## Liver proteome after siRNA knockdown of FATP5 (Slc27a5) in wild-type mice

Wild-type male mice on a high-fat, high-fructose, high-cholesterol diet received a subcutaneous siRNA against Slc27a5 or saline vehicle, and livers were collected two weeks later. Slc27a5 encodes fatty acid transport protein 5 (FATP5), a liver acyl-CoA synthetase. It activates bile acids and long-chain fatty acids to their CoA esters, which BAAT then conjugates to taurine or glycine.

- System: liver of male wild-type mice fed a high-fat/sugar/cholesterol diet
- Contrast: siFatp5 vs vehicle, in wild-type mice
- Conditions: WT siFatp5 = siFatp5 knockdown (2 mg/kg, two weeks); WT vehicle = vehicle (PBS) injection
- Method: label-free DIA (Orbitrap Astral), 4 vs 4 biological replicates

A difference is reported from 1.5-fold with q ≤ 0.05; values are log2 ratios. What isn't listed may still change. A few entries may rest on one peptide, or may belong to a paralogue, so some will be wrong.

Of 6408 proteins tested, none was higher and 1 lower in “WT siFatp5” than in “WT vehicle”.

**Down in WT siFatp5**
gene name	protein	log2 fold change
Slc27a5	Long-chain fatty acid transport protein 5	-4.9

FATP5 falls about 29-fold, showing effective silencing. Syntaphilin (Snph) also falls, even more steeply at about 250-fold.